# BT_1952 Fe3+ ABC transporter, periplasmic iron-binding protein in Bacteroides thetaiotaomicron [Q8A6D2]

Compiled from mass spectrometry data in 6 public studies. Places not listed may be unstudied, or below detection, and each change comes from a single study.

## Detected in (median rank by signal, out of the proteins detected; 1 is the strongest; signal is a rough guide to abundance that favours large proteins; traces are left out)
- cultured cells — no. 870 of 1900 (4 studies, 410 to 1300)

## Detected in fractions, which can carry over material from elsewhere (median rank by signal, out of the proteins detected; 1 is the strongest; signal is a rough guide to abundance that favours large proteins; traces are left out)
- cultured cells, membranes — no. 94 of 3200 (1 study)

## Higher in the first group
- whole cells of Bacteroides thetaiotaomicron VPI-5482; rokA deletion in ppGpp0 background vs ppGpp0 alone: 1.5x (n=6)

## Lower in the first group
- Bacteroides thetaiotaomicron VPI-5482 cultures in minimal medium; egg-white protein vs glucose as sole carbon source: 2.7x (n=3)
- Bacteroides thetaiotaomicron VPI-5482 cultures in minimal medium; mucin vs glucose as sole carbon source: 2.6x (n=3)
- Bacteroides thetaiotaomicron VPI-5482 cultures in minimal medium; soy protein vs glucose as sole carbon source: 2.9x (n=3)
- Bacteroides thetaiotaomicron VPI-5482 cultures in minimal medium; yeast protein vs glucose as sole carbon source: 5.1x (n=3)

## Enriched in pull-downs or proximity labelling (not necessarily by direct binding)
- streptavidin enrichment from Bacteroides thetaiotaomicron cells grown in minimal medium; B12-ABP probe vs unlabeled vitamin B12, both clicked with biotin-azide: quantified only in B12-ABP with biotin (n=4)